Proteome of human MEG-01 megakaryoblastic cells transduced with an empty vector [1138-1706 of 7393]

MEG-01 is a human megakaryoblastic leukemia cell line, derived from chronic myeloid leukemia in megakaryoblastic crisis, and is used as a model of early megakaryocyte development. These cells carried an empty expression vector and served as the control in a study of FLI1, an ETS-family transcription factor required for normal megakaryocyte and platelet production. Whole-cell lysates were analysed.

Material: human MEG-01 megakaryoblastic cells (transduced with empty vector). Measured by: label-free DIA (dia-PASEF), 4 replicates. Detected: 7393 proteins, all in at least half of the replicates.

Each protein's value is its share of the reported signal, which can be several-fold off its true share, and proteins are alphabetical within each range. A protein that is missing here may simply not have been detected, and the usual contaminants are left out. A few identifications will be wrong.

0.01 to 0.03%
gene name	protein
AASDHPPT	L-aminoadipate-semialdehyde dehydrogenase-phosphopantetheinyl transferase
ABCC4	ATP-binding cassette sub-family C member 4
ABCD3	ATP-binding cassette sub-family D member 3
ABI1	Abl interactor 1
ACADVL	Very long-chain specific acyl-CoA dehydrogenase, mitochondrial
ACOT13	Acyl-coenzyme A thioesterase 13
ACOT2/ACOT1	Acyl-coenzyme A thioesterase 2, mitochondrial
ACSL3	Fatty acid CoA ligase Acsl3
ACTR1A	Alpha-centractin
ACTR1B/ACTR1A	Beta-centractin
ADAR	Double-stranded RNA-specific adenosine deaminase
ADD3	Gamma-adducin
ADH5	Alcohol dehydrogenase class-3
ADISSP	Adipose-secreted signaling protein
ADRM1	Proteasomal ubiquitin receptor ADRM1
AGK	Acylglycerol kinase, mitochondrial
AGPAT5	1-acyl-sn-glycerol-3-phosphate acyltransferase epsilon
AGPS	Alkyldihydroxyacetonephosphate synthase, peroxisomal
AHNAK2	Protein AHNAK2
AK3	GTP:AMP phosphotransferase AK3, mitochondrial
AKR1A1	Aldo-keto reductase family 1 member A1
ALDH16A1	Aldehyde dehydrogenase family 16 member A1
ALDH5A1	Succinate-semialdehyde dehydrogenase, mitochondrial
ALG5	Dolichyl-phosphate beta-glucosyltransferase
ANPEP	Aminopeptidase N
ANXA7	Annexin A7
AP1M1	AP-1 complex subunit mu-1
AP2M1	AP-2 complex subunit mu
AP3B1	AP-3 complex subunit beta-1
APEH	Acylamino-acid-releasing enzyme
APMAP	Adipocyte plasma membrane-associated protein
APOBEC3C	DNA dC->dU-editing enzyme APOBEC-3C
AQR	RNA helicase aquarius
ARCN1	Coatomer subunit delta
ARHGAP17	Rho GTPase-activating protein 17
ARHGEF2	Rho guanine nucleotide exchange factor 2
ARL1	ADP-ribosylation factor-like protein 1
ARL8B	ADP-ribosylation factor-like protein 8B
ARRB1	Beta-arrestin-1
ASF1A	Histone chaperone ASF1A
ATL3	Atlastin-3
ATOX1	Copper transport protein ATOX1
ATP1B3	Sodium/potassium-transporting ATPase subunit beta-3
ATP6V1B2	V-type proton ATPase subunit B, brain isoform
ATXN10	Ataxin-10
ATXN2L	Ataxin-2-like protein
AUP1	Lipid droplet-regulating VLDL assembly factor AUP1
BAG6	Large proline-rich protein BAG6
BASP1	Brain acid soluble protein 1
BCAT1	Branched-chain-amino-acid aminotransferase, cytosolic
BCAT2	Branched-chain-amino-acid aminotransferase, mitochondrial
BMS1	Ribosome biogenesis protein BMS1 homolog
BOP1	Ribosome biogenesis protein BOP1
BRD4	Bromodomain-containing protein 4
BRIX1	Ribosome biogenesis protein BRX1 homolog
BROX	BRO1 domain-containing protein BROX
BTF3	Transcription factor BTF3
BYSL	Bystin
BZW1	eIF5-mimic protein 2
C11orf54	Ester hydrolase C11orf54
CAPRIN1	Caprin-1
CARHSP1	Calcium-regulated heat-stable protein 1
CASP3	Caspase-3
CCAR1	Cell division cycle and apoptosis regulator protein 1
CCNB1	G2/mitotic-specific cyclin-B1
CD2AP	CD2-associated protein
CD99	CD99 antigen
CDV3	Protein CDV3 homolog
CEBPZ	CCAAT/enhancer-binding protein zeta
CELF1	CUGBP Elav-like family member 1
CHEK2	Serine/threonine-protein kinase Chk2
CHERP	Calcium homeostasis endoplasmic reticulum protein
CHMP4B	Charged multivesicular body protein 4b
CHORDC1	Cysteine and histidine-rich domain-containing protein 1
CHRAC1	Chromatin accessibility complex protein 1
CHTOP	Chromatin target of PRMT1 protein
CIRBP	Cold-inducible RNA-binding protein
CLIC4	Chloride intracellular channel protein 4
CLINT1	Clathrin interactor 1
CMAS	N-acylneuraminate cytidylyltransferase
CNPY2	Protein canopy homolog 2
COPB1	Coatomer subunit beta
COPG1	Coatomer subunit gamma-1
COPS3	COP9 signalosome complex subunit 3
COPS4	COP9 signalosome complex subunit 4
COPS5	COP9 signalosome complex subunit 5
COPS7B	COP9 signalosome complex subunit 7b
COPS8	COP9 signalosome complex subunit 8
CPNE1	Copine-1
CPPED1	Serine/threonine-protein phosphatase CPPED1
CPSF1	Cleavage and polyadenylation specificity factor subunit 1
CPSF7	Cleavage and polyadenylation specificity factor subunit 7
CSDE1	Cold shock domain-containing protein E1
CSNK2A1	Casein kinase II subunit alpha
CSNK2B	Casein kinase II subunit beta
CTBP2	C-terminal-binding protein 2
CTDSPL2	CTD small phosphatase-like protein 2
CUL2	Cullin-2
CUL4A	Cullin-4A
CYB5A	Cytochrome b5
CYB5R3	NADH-cytochrome b5 reductase 3
CYFIP1	Cytoplasmic FMR1-interacting protein 1
CZIB	CXXC motif containing zinc binding protein
DAP3	Small ribosomal subunit protein mS29
DCPS	m7GpppX diphosphatase
DCTN1	Dynactin subunit 1
DCTN2	Dynactin subunit 2
DCUN1D5	DCN1-like protein 5
DCXR	L-xylulose reductase
DDX19A/DDX19B	ATP-dependent RNA helicase DDX19A
DDX23	Probable ATP-dependent RNA helicase DDX23
DDX24	ATP-dependent RNA helicase DDX24
DDX42	ATP-dependent RNA helicase DDX42
DDX47	Probable ATP-dependent RNA helicase DDX47
DDX56	Probable ATP-dependent RNA helicase DDX56
DENR	Density-regulated protein
DIS3	Exosome complex exonuclease RRP44
DNAJA1	DnaJ homolog subfamily A member 1
DNAJA2	DnaJ homolog subfamily A member 2
DNAJC11	DnaJ homolog subfamily C member 11
DNAJC2	DnaJ homolog subfamily C member 2
DNAJC7	DnaJ homolog subfamily C member 7
DNAJC9	DnaJ homolog subfamily C member 9
DNM3	Dynamin-3
DNMT1	DNA (cytosine-5)-methyltransferase 1
DNPH1	5-hydroxymethyl-dUMP N-hydrolase
DOK2	Docking protein 2
DPM1	Dolichol-phosphate mannosyltransferase subunit 1
DSTN	Destrin
DYNC1LI1	Cytoplasmic dynein 1 light intermediate chain 1
EBNA1BP2	Probable rRNA-processing protein EBP2
EBP	3-beta-hydroxysteroid-Delta(8),Delta(7)-isomerase
ECI1	Enoyl-CoA delta isomerase 1, mitochondrial
EDC4	Enhancer of mRNA-decapping protein 4
EDF1	Endothelial differentiation-related factor 1
EEF1E1	Eukaryotic translation elongation factor 1 epsilon-1
EFHD2	EF-hand domain-containing protein D2
EIF2A	Eukaryotic translation initiation factor 2A
EIF2B2	Translation initiation factor eIF2B subunit beta
EIF2B3	Translation initiation factor eIF2B subunit gamma
EIF2B5	Translation initiation factor eIF2B subunit epsilon
EIF3J	Eukaryotic translation initiation factor 3 subunit J
EIF3L	Eukaryotic translation initiation factor 3 subunit L
EIF4A2	Eukaryotic initiation factor 4A-II
ELOB	Elongin-B
ELOVL1	Very long chain fatty acid elongase 1
EMC3	ER membrane protein complex subunit 3
EMD	Emerin
EPDR1	Mammalian ependymin-related protein 1
EPS15	Epidermal growth factor receptor substrate 15
EPS15L1	Epidermal growth factor receptor substrate 15-like 1
ERLIN2	Erlin-2
ERO1A	ERO1-like protein alpha
ERP44	Endoplasmic reticulum resident protein 44
EXOSC3	Exosome complex component RRP40
EXOSC5	Exosome complex component RRP46
EXOSC6	Exosome complex component MTR3
EXOSC9	Exosome complex component RRP45
FAF1	FAS-associated factor 1
FAM98B	Protein FAM98B
FANCD2	Fanconi anemia group D2 protein
FCGR2A	Low affinity immunoglobulin gamma Fc region receptor II-a
FDFT1	Squalene synthase
FECH	Ferrochelatase, mitochondrial
FIP1L1	Pre-mRNA 3'-end-processing factor FIP1
FKBP10	Peptidyl-prolyl cis-trans isomerase FKBP10
FKBP5	Peptidyl-prolyl cis-trans isomerase FKBP5
FKBP8	Peptidyl-prolyl cis-trans isomerase FKBP8
FLOT2	Flotillin-2
FTSJ3	pre-rRNA 2'-O-ribose RNA methyltransferase FTSJ3
FUBP3	Far upstream element-binding protein 3
FXR1	RNA-binding protein FXR1
GALE	UDP-glucose 4-epimerase
GATAD2A	Transcriptional repressor p66-alpha
GATD3	Glutamine amidotransferase-like class 1 domain-containing protein 3, mitochondrial
GCLM	Glutamate--cysteine ligase regulatory subunit
GCN1	Stalled ribosome sensor GCN1
GGCT	Gamma-glutamylcyclotransferase
GLRX5	Glutaredoxin-related protein 5, mitochondrial
GMDS	GDP-mannose 4,6 dehydratase
GNPDA1	Glucosamine-6-phosphate deaminase 1
GORASP2	Golgi reassembly-stacking protein 2
GPS1	COP9 signalosome complex subunit 1
GPX4	Phospholipid hydroperoxide glutathione peroxidase GPX4
GRSF1	G-rich sequence factor 1
GSPT2	Eukaryotic peptide chain release factor GTP-binding subunit ERF3B
GTF2A1	Transcription initiation factor IIA subunit 1
GTF2F1	General transcription factor IIF subunit 1
GTF2I	General transcription factor II-I
GTF3C5	General transcription factor 3C polypeptide 5
GYG1	Glycogenin-1
HBS1L	HBS1-like protein
HDLBP	Vigilin
HGH1	Protein HGH1 homolog
HIGD1A	HIG1 domain family member 1A, mitochondrial
HINT2	Adenosine 5'-monophosphoramidase HINT2
HLA-A	HLA class I histocompatibility antigen, A alpha chain
HM13	Signal peptide peptidase
HMGA1	High mobility group protein HMG-I/HMG-Y
HMGB3	High mobility group protein B3
HMGN5	High mobility group nucleosome-binding domain-containing protein 5
HPCAL1	Hippocalcin-like protein 1
HSD17B4	Peroxisomal multifunctional enzyme type 2
HSPBP1	Hsp70-binding protein 1
ICAM2	Intercellular adhesion molecule 2
IDE	Insulin-degrading enzyme
IDH1	Isocitrate dehydrogenase [NADP] cytoplasmic
IDH2	Isocitrate dehydrogenase [NADP], mitochondrial
IDH3B	Isocitrate dehydrogenase [NAD] subunit beta, mitochondrial
IFI16	Gamma-interferon-inducible protein 16
IK	Protein Red
ILKAP	Integrin-linked kinase-associated serine/threonine phosphatase 2C
IMPA1	Inositol monophosphatase 1
IMPDH1	Inosine-5'-monophosphate dehydrogenase 1
INTS1	Integrator complex subunit 1
ISOC1	Isochorismatase domain-containing protein 1
ISOC2	Isochorismatase domain-containing protein 2
ITGA5	Integrin alpha-5
KIF5B	Kinesin-1 heavy chain
KLC1	Kinesin light chain 1
KRR1	KRR1 small subunit processome component homolog
LAMTOR1	Ragulator complex protein LAMTOR1
LAMTOR3	Ragulator complex protein LAMTOR3
LAMTOR5	Ragulator complex protein LAMTOR5
LANCL1	Glutathione S-transferase LANCL1
LARP1B/LARP1	La-related protein 1B
LASP1	LIM and SH3 domain protein 1
LCP2	Lymphocyte cytosolic protein 2
LDB1	LIM domain-binding protein 1
LIMS1	LIM and senescent cell antigen-like-containing domain protein 1
LMNB2	Lamin-B2
LSM1	U6 snRNA-associated Sm-like protein LSm1
LSM12	Protein LSM12
LSM4	U6 snRNA-associated Sm-like protein LSm4
LSM6	U6 snRNA-associated Sm-like protein LSm6
LSM8	U6 snRNA-associated Sm-like protein LSm8
LYAR	Cell growth-regulating nucleolar protein
LYN	Tyrosine-protein kinase Lyn
LYRM7	Complex III assembly factor LYRM7
LZIC	Protein LZIC
MAD2L1	Mitotic spindle assembly checkpoint protein MAD2A
MAK16	Protein MAK16 homolog
MAPK1	Mitogen-activated protein kinase 1
MARCKSL1	MARCKS-related protein
MBNL1	Muscleblind-like protein 1
MBOAT7	Membrane-bound acylglycerophosphatidylinositol O-acyltransferase MBOAT7
MCCC2	Methylcrotonoyl-CoA carboxylase beta chain, mitochondrial
MCTS1	Malignant T-cell-amplified sequence 1
MDN1	Midasin
MED8	Mediator of RNA polymerase II transcription subunit 8
MESD	LRP chaperone MESD
METAP1	Methionine aminopeptidase 1
MINPP1	Multiple inositol polyphosphate phosphatase 1
MLEC	Malectin
MMS22L	Protein MMS22-like
MOB1B/MOB1A	MOB kinase activator 1B
MOGS	Mannosyl-oligosaccharide glucosidase
MPHOSPH10	U3 small nucleolar ribonucleoprotein protein MPP10
MPP1	55 kDa erythrocyte membrane protein
MPST	3-mercaptopyruvate sulfurtransferase
MRPL17	Large ribosomal subunit protein bL17m
MRPL19	Large ribosomal subunit protein bL19m
MRPL28	Large ribosomal subunit protein bL28m
MRPL37	Large ribosomal subunit protein mL37
MRPL39	Large ribosomal subunit protein mL39
MRPL40	Large ribosomal subunit protein mL40
MRPL41	Large ribosomal subunit protein mL41
MRPL46	Large ribosomal subunit protein mL46
MRPL58	Large ribosomal subunit protein mL62
MRPS10	Small ribosomal subunit protein uS10m
MRPS15	Small ribosomal subunit protein uS15m
MRPS16	Small ribosomal subunit protein bS16m
MRPS18A	Large ribosomal subunit protein mL66
MRPS18B	Small ribosomal subunit protein mS40
MRPS22	Small ribosomal subunit protein mS22
MRPS26	Small ribosomal subunit protein mS26
MRPS27	Small ribosomal subunit protein mS27
MRPS28	Small ribosomal subunit protein bS1m
MRPS6	Small ribosomal subunit protein bS6m
MRPS7	Small ribosomal subunit protein uS7m
MTCH2	Mitochondrial carrier homolog 2
MTPN	Myotrophin
MTX2	Metaxin-2
MYADM	Myeloid-associated differentiation marker
MYCBP	c-Myc-binding protein
MYCBP2	E3 ubiquitin-protein ligase MYCBP2
MYDGF	Myeloid-derived growth factor
MYG1	MYG1 exonuclease
NAA10	N-alpha-acetyltransferase 10
NAA15	N-alpha-acetyltransferase 15, NatA auxiliary subunit
NAA50	N-alpha-acetyltransferase 50
NAPRT	Nicotinate phosphoribosyltransferase
NARS2	Asparaginyl-tRNA synthetase
NAXE	NAD(P)H-hydrate epimerase
NCBP1	Nuclear cap-binding protein subunit 1
NCK1	SH2/SH3 adapter protein NCK1
NCLN	BOS complex subunit NCLN
NDUFA10	NADH dehydrogenase [ubiquinone] 1 alpha subcomplex subunit 10, mitochondrial
NDUFA5	NADH dehydrogenase [ubiquinone] 1 alpha subcomplex subunit 5
NDUFAB1	Acyl carrier protein, mitochondrial
NDUFAF3	NADH dehydrogenase [ubiquinone] 1 alpha subcomplex assembly factor 3
NDUFB10	NADH dehydrogenase [ubiquinone] 1 beta subcomplex subunit 10
NDUFB4	NADH dehydrogenase [ubiquinone] 1 beta subcomplex subunit 4
NDUFB8	NADH dehydrogenase [ubiquinone] 1 beta subcomplex subunit 8, mitochondrial
NDUFS2	NADH dehydrogenase [ubiquinone] iron-sulfur protein 2, mitochondrial
NDUFS7	NADH dehydrogenase [ubiquinone] iron-sulfur protein 7, mitochondrial
NDUFV1	NADH dehydrogenase [ubiquinone] flavoprotein 1, mitochondrial
NHERF1	Na(+)/H(+) exchange regulatory cofactor NHE-RF1
NLN	Neurolysin, mitochondrial
NNT	NAD(P) transhydrogenase, mitochondrial
NOC3L	Nucleolar complex protein 3 homolog
NOC4L	Nucleolar complex protein 4 homolog
NOL10	Nucleolar protein 10
NOMO1/NOMO2	BOS complex subunit NOMO1
NOP10	H/ACA ribonucleoprotein complex subunit 3
NOP16	Nucleolar protein 16
NOSIP	Nitric oxide synthase-interacting protein
NPLOC4	Nuclear protein localization protein 4 homolog
NRDC	Nardilysin
NSFL1C	NSFL1 cofactor p47
NTMT1	N-terminal Xaa-Pro-Lys N-methyltransferase 1
NUCB2	Nucleobindin-2
NUDT19	Acyl-coenzyme A diphosphatase NUDT19
NUDT3	Diphosphoinositol polyphosphate phosphohydrolase 1
NUMA1	Nuclear mitotic apparatus protein 1
NUP155	Nuclear pore complex protein Nup155
NUP205	Nuclear pore complex protein Nup205
NUP214	Nuclear pore complex protein Nup214
NUP43	Nucleoporin Nup43
NUP50	Nuclear pore complex protein Nup50
NUP62	Nuclear pore glycoprotein p62
NUP85	Nuclear pore complex protein Nup85
NUP98	Nuclear pore complex protein Nup98-Nup96
OCIAD1	OCIA domain-containing protein 1
OGDH	2-oxoglutarate dehydrogenase complex component E1
OPA1	Dynamin-like GTPase OPA1, mitochondrial
OPA3	Optic atrophy 3 protein
OSBP	Oxysterol-binding protein 1
OSGEP	tRNA N6-adenosine threonylcarbamoyltransferase
PAAF1	Proteasomal ATPase-associated factor 1
PAFAH1B1	Platelet-activating factor acetylhydrolase IB subunit beta
PAPSS1	Bifunctional 3'-phosphoadenosine 5'-phosphosulfate synthase 1
PBDC1	Protein PBDC1
PCK2	Phosphoenolpyruvate carboxykinase [GTP], mitochondrial
PCNP	PEST proteolytic signal-containing nuclear protein
PDCD11	Protein RRP5 homolog
PDCD2L	Programmed cell death protein 2-like
PECAM1	Platelet endothelial cell adhesion molecule
PEF1	Peflin
PELP1	Proline-, glutamic acid- and leucine-rich protein 1
PFDN4	Prefoldin subunit 4
PGM2	Phosphopentomutase
PGRMC1	Membrane-associated progesterone receptor component 1
PGRMC2	Membrane-associated progesterone receptor component 2
PIN1	Peptidyl-prolyl cis-trans isomerase NIMA-interacting 1
PIP4K2A	Phosphatidylinositol 5-phosphate 4-kinase type-2 alpha
PIP4K2B	Phosphatidylinositol 5-phosphate 4-kinase type-2 beta
PITPNB	Phosphatidylinositol transfer protein beta isoform
PITRM1	Presequence protease, mitochondrial
PLIN3	Perilipin-3
PLPBP	Pyridoxal phosphate homeostasis protein
PNN	Pinin
PNPT1	Polyribonucleotide nucleotidyltransferase 1, mitochondrial
POLR2A	DNA-directed RNA polymerase II subunit RPB1
POLR2E	DNA-directed RNA polymerases I, II, and III subunit RPABC1
POLR2F	DNA-directed RNA polymerases I, II, and III subunit RPABC2
POLR2H	DNA-directed RNA polymerases I, II, and III subunit RPABC3
PPID	Peptidyl-prolyl cis-trans isomerase D
PPIF	Peptidyl-prolyl cis-trans isomerase F, mitochondrial
PPIG	Peptidyl-prolyl cis-trans isomerase G
PPP1CB	Serine/threonine-protein phosphatase PP1-beta catalytic subunit
PPP1R14B	Protein phosphatase 1 regulatory subunit 14B
PPP1R7	Protein phosphatase 1 regulatory subunit 7
PPP2R2A	Serine/threonine-protein phosphatase 2A 55 kDa regulatory subunit B alpha isoform
PPP2R5D	Serine/threonine-protein phosphatase 2A 56 kDa regulatory subunit delta isoform
PPP3CB/PPP3CA	Serine/threonine-protein phosphatase 2B catalytic subunit beta isoform
PPP5C	Serine/threonine-protein phosphatase 5
PPP6C	Serine/threonine-protein phosphatase 6 catalytic subunit
PQBP1	Polyglutamine-binding protein 1
PREP	Prolyl endopeptidase
PRKAR1A	cAMP-dependent protein kinase type I-alpha regulatory subunit
PRPF31	U4/U6 small nuclear ribonucleoprotein Prp31
PRPF6	Pre-mRNA-processing factor 6
PSIP1	PC4 and SFRS1-interacting protein
PSMB8	Proteasome subunit beta type-8
PSMD5	26S proteasome non-ATPase regulatory subunit 5
PSME2	Proteasome activator complex subunit 2
PSPH	Phosphoserine phosphatase
PTCD3	Small ribosomal subunit protein mS39
PTGR3	Prostaglandin reductase 3
PTK2	Focal adhesion kinase 1
PURA	Transcriptional activator protein Pur-alpha
PUS1	Pseudouridylate synthase 1 homolog
PUS7	Pseudouridylate synthase 7 homolog
PYGB	Glycogen phosphorylase, brain form
QDPR	Dihydropteridine reductase
QTRT1	Queuine tRNA-ribosyltransferase catalytic subunit 1
RAB1B	Ras-related protein Rab-1B
RAB21	Ras-related protein Rab-21
RAB8A	Ras-related protein Rab-8A
RAD21	Double-strand-break repair protein rad21 homolog
RAD23A	UV excision repair protein RAD23 homolog A
RAE1	mRNA export factor RAE1
RANBP2	E3 SUMO-protein ligase RanBP2
RANBP3	Ran-binding protein 3
RANGAP1	Ran GTPase-activating protein 1
RAVER1	Ribonucleoprotein PTB-binding 1
RBBP6	E3 ubiquitin-protein ligase RBBP6
RBM12	RNA-binding protein 12
RBM3	RNA-binding protein 3
RCL1	RNA 3'-terminal phosphate cyclase-like protein
RCN1	Reticulocalbin-1
RDH11	Retinol dehydrogenase 11
RECQL	ATP-dependent DNA helicase Q1
RER1	Protein RER1
RFC5	Replication factor C subunit 5
RHAG	Ammonium transporter Rh type A
RNF20	E3 ubiquitin-protein ligase BRE1A
RNMT	mRNA cap guanine-N(7) methyltransferase
RNPEP	Aminopeptidase B
RPL7L1	Ribosomal protein uL30-like
RPRD2	Regulation of nuclear pre-mRNA domain-containing protein 2
RPS27L	Ribosomal protein eS27-like
RRM1	Ribonucleoside-diphosphate reductase large subunit
RRP1	Ribosomal RNA processing protein 1 homolog A
RRP12	RRP12-like protein
RRP15	RRP15-like protein
RRP1B	Ribosomal RNA processing protein 1 homolog B
RRP9	U3 small nucleolar RNA-interacting protein 2
RTN3	Reticulon-3
SACM1L	Phosphatidylinositol-3-phosphatase SAC1
SAFB2	Scaffold attachment factor B2
SAR1A	Small COPII coat GTPase SAR1A
SAR1B	Small COPII coat GTPase SAR1B
SART3	Spliceosome associated factor 3, U4/U6 recycling protein
SCAMP3	Secretory carrier-associated membrane protein 3
SDHA	Succinate dehydrogenase [ubiquinone] flavoprotein subunit, mitochondrial
SEC23B	Protein transport protein Sec23B
SEC24C	Protein transport protein Sec24C
SEC31A	Protein transport protein Sec31A
SEC61A1	Protein transport protein Sec61 subunit alpha isoform 1
SEPHS1	Selenide, water dikinase 1
SEPTIN11	Septin-11
SERPINB9	Serpin B9
SF3A2	Splicing factor 3A subunit 2
SF3B4	Splicing factor 3B subunit 4
SF3B5	Splicing factor 3B subunit 5
SF3B6	Splicing factor 3B subunit 6
SGTA	Small glutamine-rich tetratricopeptide repeat-containing protein alpha
SH3BGRL	Adapter SH3BGRL
SH3GLB1	Endophilin-B1
SKIC8	Superkiller complex protein 8
SLC16A1	Monocarboxylate transporter 1
SLC18A2	Synaptic vesicular amine transporter
SLC29A1	Equilibrative nucleoside transporter 1
SLC2A1	Solute carrier family 2, facilitated glucose transporter member 1
SLC2A3	Solute carrier family 2, facilitated glucose transporter member 3
SLC35A4	SLC35A4 upstream open reading frame protein
SLC7A1	High affinity cationic amino acid transporter 1
SMARCA2/SMARCA4	SWI/SNF-related matrix-associated actin-dependent regulator of chromatin subfamily A member 2
SMARCA4	SWI/SNF-related matrix-associated actin-dependent regulator of chromatin subfamily A member 4
SMARCC1	SWI/SNF complex subunit SMARCC1
SMARCE1	SWI/SNF-related matrix-associated actin-dependent regulator of chromatin subfamily E member 1
SMC1A	Structural maintenance of chromosomes protein 1A
SMC3	Structural maintenance of chromosomes protein 3
SMS	Spermine synthase
SNAP91/PICALM	Clathrin coat assembly protein AP180
SNRNP40	U5 small nuclear ribonucleoprotein 40 kDa protein
SNRPA	U1 small nuclear ribonucleoprotein A
SNW1	SNW domain-containing protein 1
SNX3	Sorting nexin-3
SNX5	Sorting nexin-5
SON	Protein SON
SPN	Leukosialin
SPTLC2	Serine palmitoyltransferase 2
SQLE	Squalene monooxygenase
SRP72	Signal recognition particle subunit SRP72
SRRM1	Serine/arginine repetitive matrix protein 1
SRSF4	Serine/arginine-rich splicing factor 4
STAM	Signal transducing adapter molecule 1
STAT1	Signal transducer and activator of transcription 1-alpha/beta
STIM1	Stromal interaction molecule 1
STK26	Serine/threonine-protein kinase 26
STUB1	E3 ubiquitin-protein ligase CHIP
STX7	Syntaxin-7
STXBP5	Syntaxin-binding protein 5
SULT1A3/SULT1A4	Sulfotransferase 1A3
SUMO2	Small ubiquitin-related modifier 2
SUPT5H	Transcription elongation factor SPT5
SUPV3L1	ATP-dependent RNA helicase SUPV3L1, mitochondrial
SYMPK	Symplekin
SYNGR2	Synaptogyrin-2
TAF15	TATA-binding protein-associated factor 2N
TAOK3	Serine/threonine-protein kinase TAO3
TBC1D4	TBC1 domain family member 4
TBCB	Tubulin-folding cofactor B
TBRG4	FAST kinase domain-containing protein 4
TCOF1	Treacle protein
TFB2M	Dimethyladenosine transferase 2, mitochondrial
TFG	Protein TFG
THOC2	THO complex subunit 2
THOC3	THO complex subunit 3
TIAL1	Nucleolysin TIAR
TIMM10	Mitochondrial import inner membrane translocase subunit Tim10
TMA7	Translation machinery-associated protein 7
TMCO1	Calcium load-activated calcium channel
TMED2	Transmembrane emp24 domain-containing protein 2
TMED5	Transmembrane emp24 domain-containing protein 5
TMEM126A	Transmembrane protein 126A
TMEM14C	Transmembrane protein 14C
TMEM167A	Protein kish-A
TMEM43	Transmembrane protein 43
TMEM70	Transmembrane protein 70, mitochondrial
TNPO3	Transportin-3
TOE1	Target of EGR1 protein 1
TOMM34	Mitochondrial import receptor subunit TOM34
TRAPPC3	Trafficking protein particle complex subunit 3
TRIP12	E3 ubiquitin-protein ligase TRIP12
TRIP13	Pachytene checkpoint protein 2 homolog
TRMT1	tRNA (guanine(26)-N(2))-dimethyltransferase
TRMT112	Multifunctional methyltransferase subunit TRM112-like protein
TSR1	Pre-rRNA-processing protein TSR1 homolog
TTC1	Tetratricopeptide repeat protein 1
TWF2	Twinfilin-2
TXN2	Thioredoxin, mitochondrial
TXNL4A	Thioredoxin-like protein 4A
TXNRD1	Thioredoxin reductase 1, cytoplasmic
UAP1	UDP-N-acetylhexosamine pyrophosphorylase
UBA6	Ubiquitin-like modifier-activating enzyme 6
UBASH3B	Ubiquitin-associated and SH3 domain-containing protein B
UBE2E1/UBE2E3	Ubiquitin-conjugating enzyme E2 E1
UBE2S	Ubiquitin-conjugating enzyme E2 S
UBLCP1	Ubiquitin-like domain-containing CTD phosphatase 1
UBP1	Upstream-binding protein 1
UBR4	E3 ubiquitin-protein ligase UBR4
UFC1	Ubiquitin-fold modifier-conjugating enzyme 1
UFD1	Ubiquitin recognition factor in ER-associated degradation protein 1
UMPS	Uridine 5'-monophosphate synthase
UQCC1	Ubiquinol-cytochrome c reductase complex assembly factor 1
UQCRQ	Cytochrome b-c1 complex subunit 8
USO1	General vesicular transport factor p115
USP10	Ubiquitin carboxyl-terminal hydrolase 10
USP7	Ubiquitin carboxyl-terminal hydrolase 7
UTP18	U3 small nucleolar RNA-associated protein 18 homolog
UTP20	Small subunit processome component 20 homolog
UTP4	U3 small nucleolar RNA-associated protein 4 homolog
VAMP8	Vesicle-associated membrane protein 8
VCL	Vinculin
VPS25	Vacuolar protein-sorting-associated protein 25
VPS26A	Vacuolar protein sorting-associated protein 26A
VPS29	Vacuolar protein sorting-associated protein 29
WAPL	Wings apart-like protein homolog
WDR18	WD repeat-containing protein 18
WDR3	WD repeat-containing protein 3
WDR36	WD repeat-containing protein 36
WDR5	WD repeat-containing protein 5
WRNIP1	ATPase WRNIP1
XPNPEP1	Xaa-Pro aminopeptidase 1
XPO5	Exportin-5
XPO7	Exportin-7
XPOT	Exportin-T
XRN2	5'-3' exoribonuclease 2
YARS2	Tyrosine--tRNA ligase, mitochondrial
YRDC	Threonylcarbamoyl-AMP synthase
ZC3HAV1	Zinc finger CCCH-type antiviral protein 1
ZMPSTE24	CAAX prenyl protease 1 homolog
ZNF622	Cytoplasmic 60S subunit biogenesis factor ZNF622
ZPR1	Zinc finger protein ZPR1
ZYX	Zyxin